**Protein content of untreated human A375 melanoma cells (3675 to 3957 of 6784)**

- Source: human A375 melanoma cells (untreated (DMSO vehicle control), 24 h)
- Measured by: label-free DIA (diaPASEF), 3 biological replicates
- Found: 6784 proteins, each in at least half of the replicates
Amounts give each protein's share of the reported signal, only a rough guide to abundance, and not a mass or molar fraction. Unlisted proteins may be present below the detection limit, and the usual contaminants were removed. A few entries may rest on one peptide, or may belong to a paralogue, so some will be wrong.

| gene name | abundance (ppm) |
| --- | --- |
| MSH3 | 34 |
| CTNNBL1 | 34 |
| SVIL | 34 |
| HSDL2 | 34 |
| CCDC85B | 34 |
| PIP5K1A | 34 |
| FGD4 | 34 |
| HMG20B | 34 |
| SP2 | 34 |
| USP24 | 34 |
| MCAT | 34 |
| AK3 | 34 |
| VAPB | 34 |
| PAGR1 | 34 |
| ITPK1 | 34 |
| SORD | 34 |
| UBXN4 | 34 |
| GPATCH1 | 34 |
| MRPL4 | 34 |
| VPS37B | 34 |
| KDM5A | 34 |
| GTF3C4 | 34 |
| MINPP1 | 34 |
| ATL2 | 34 |
| HDAC4 | 34 |
| AP1M1 | 33 |
| CHMP7 | 33 |
| CMSS1 | 33 |
| COPS6 | 33 |
| CBX4 | 33 |
| USP47 | 33 |
| PFKL | 33 |
| TRMT6 | 33 |
| STIM1 | 33 |
| LRP1 | 33 |
| NDUFAF3 | 33 |
| AP1S1 | 33 |
| RBM42 | 33 |
| THOC6 | 33 |
| STXBP4 | 33 |
| RDH13 | 33 |
| EMC6 | 33 |
| XAGE1A | 33 |
| CYTH3 | 33 |
| GPBP1L1 | 33 |
| RAI1 | 33 |
| DYRK1A | 33 |
| PPP4C | 33 |
| PPP2R5E | 33 |
| SMG8 | 33 |
| CWC22 | 33 |
| NOM1 | 33 |
| DDB2 | 33 |
| ANKRD10 | 33 |
| CPT1A | 33 |
| OTUD7B | 33 |
| POLA2 | 33 |
| HEBP1 | 33 |
| AACS | 33 |
| EMC10 | 33 |
| NFKB2 | 33 |
| LAD1 | 33 |
| BRD7 | 33 |
| TRIM33 | 33 |
| GTSE1 | 33 |
| TRMT1 | 33 |
| TOM1 | 33 |
| H2BC1 | 33 |
| PAM16 | 33 |
| BICRA | 33 |
| DIP2B | 33 |
| RP2 | 33 |
| BOD1 | 33 |
| IMP3 | 33 |
| ARID1B | 33 |
| MRPS35 | 33 |
| DDX49 | 33 |
| TRPV2 | 33 |
| RAB4A | 33 |
| USP36 | 33 |
| FIZ1 | 33 |
| SEC61A1 | 33 |
| TIPRL | 33 |
| COMMD5 | 33 |
| AURKA | 33 |
| FOXC1 | 33 |
| TIGAR | 33 |
| TXNDC9 | 33 |
| TAOK3 | 33 |
| SOAT1 | 32 |
| PWP1 | 32 |
| FAM177A1 | 32 |
| CWF19L1 | 32 |
| HABP4 | 32 |
| AGFG2 | 32 |
| DCAF16 | 32 |
| SVIP | 32 |
| ME1 | 32 |
| YBX2 | 32 |
| VPS39 | 32 |
| RCOR1 | 32 |
| EFL1 | 32 |
| RETREG3 | 32 |
| RABEP1 | 32 |
| DCXR | 32 |
| GSK3A | 32 |
| MRPL18 | 32 |
| MLH1 | 32 |
| SUPT20H | 32 |
| ZKSCAN1 | 32 |
| CLPTM1 | 32 |
| RANBP6 | 32 |
| WDR82 | 32 |
| SCYL2 | 32 |
| RP9 | 32 |
| CENATAC | 32 |
| FTSJ1 | 32 |
| TNS3 | 32 |
| MRPL21 | 32 |
| KCTD3 | 32 |
| NFYC | 32 |
| TBL1XR1 | 32 |
| CARMIL2 | 32 |
| WDR6 | 32 |
| CXXC1 | 32 |
| ELP5 | 32 |
| DHX57 | 32 |
| METTL9 | 32 |
| VPS11 | 32 |
| MALT1 | 32 |
| ISG20 | 32 |
| PRIM2 | 32 |
| NUB1 | 32 |
| CADM4 | 32 |
| GET4 | 32 |
| PPP4R3A | 32 |
| DNM1 | 32 |
| CPSF1 | 32 |
| SMARCC2 | 32 |
| COQ7 | 32 |
| MRTFB | 32 |
| EXOC3 | 32 |
| LEMD3 | 32 |
| PTPN12 | 32 |
| RHOB | 32 |
| FAH | 31 |
| POLR2E | 31 |
| FOXK1 | 31 |
| ATP6V1H | 31 |
| NANP | 31 |
| ANAPC4 | 31 |
| NDFIP1 | 31 |
| ZNF8 | 31 |
| RBM4 | 31 |
| ABI2 | 31 |
| SEC23IP | 31 |
| HIP1 | 31 |
| LRATD2 | 31 |
| HDDC3 | 31 |
| RHOG | 31 |
| PHLDB2 | 31 |
| SLC25A20 | 31 |
| RBM22 | 31 |
| NUFIP1 | 31 |
| FKBP8 | 31 |
| RNF149 | 31 |
| ALDH1L2 | 31 |
| AMOT | 31 |
| BORCS8 | 31 |
| PPP6R1 | 31 |
| INTS13 | 31 |
| TMED2 | 31 |
| RPIA | 31 |
| PTCD1 | 31 |
| TMEM230 | 31 |
| NELFB | 31 |
| POLR2G | 31 |
| COPE | 31 |
| GTF2IRD1 | 31 |
| GRB10 | 31 |
| TSG101 | 31 |
| UTP4 | 31 |
| RSU1 | 31 |
| SH3GLB2 | 31 |
| NEMF | 31 |
| FKBP15 | 31 |
| THUMPD1 | 31 |
| CHTF18 | 31 |
| YAF2 | 31 |
| PLS1 | 31 |
| MRPL2 | 31 |
| POU3F2 | 31 |
| MAPRE2 | 31 |
| RNF169 | 31 |
| RILPL2 | 31 |
| TDG | 31 |
| RNF115 | 30 |
| GLRX5 | 30 |
| SNF8 | 30 |
| MBOAT7 | 30 |
| TAF9B | 30 |
| EIF2D | 30 |
| HSPA4L | 30 |
| HDGFL3 | 30 |
| YAE1 | 30 |
| FLOT2 | 30 |
| TUBGCP3 | 30 |
| TRAPPC8 | 30 |
| CRTC2 | 30 |
| VCPIP1 | 30 |
| BLOC1S4 | 30 |
| TMA16 | 30 |
| MPZL1 | 30 |
| PITRM1 | 30 |
| POP7 | 30 |
| NNMT | 30 |
| HNRNPH2 | 30 |
| PSMD10 | 30 |
| NOTCH1 | 30 |
| KANSL2 | 30 |
| ELF1 | 30 |
| PSMB8 | 30 |
| MACIR | 30 |
| ACTR1B | 30 |
| GEN1 | 30 |
| ANKRD11 | 30 |
| MYH1 | 30 |
| CUL4B | 30 |
| VMA22 | 30 |
| CDK7 | 30 |
| RHOT1 | 30 |
| GTF3C2 | 30 |
| TBC1D5 | 30 |
| EPC1 | 30 |
| ATP5MK | 30 |
| APPL1 | 30 |
| NFS1 | 30 |
| NELFCD | 30 |
| SLC6A6 | 30 |
| HLTF | 30 |
| CBX8 | 30 |
| PABIR2 | 30 |
| AMACR | 30 |
| ERI1 | 30 |
| TRIM56 | 30 |
| MTCL2 | 30 |
| FOSL2 | 30 |
| URB2 | 30 |
| GSPT2 | 30 |
| NIPSNAP3A | 30 |
| ESYT2 | 30 |
| PRKRA | 30 |
| MED1 | 30 |
| ALAD | 30 |
| CWF19L2 | 30 |
| PRUNE1 | 30 |
| NAA20 | 30 |
| YTHDC2 | 30 |
| DCK | 30 |
| NIBAN1 | 30 |
| FAM162A | 30 |
| LIAT1 | 30 |
| SEC63 | 30 |
| VGLL4 | 30 |
| R3HCC1 | 30 |
| GLE1 | 30 |
| SNUPN | 30 |
| ACADSB | 29 |
| SETD1A | 29 |
| GSR | 29 |
| MRPS5 | 29 |
| KNTC1 | 29 |
| SCFD1 | 29 |
| ECI1 | 29 |
| UBE3C | 29 |
| USP9X | 29 |
| RNF138 | 29 |
| MRPS10 | 29 |
| RAF1 | 29 |
| PHF5A | 29 |
| PTPRS | 29 |
| RABGEF1 | 29 |
| PNKP | 29 |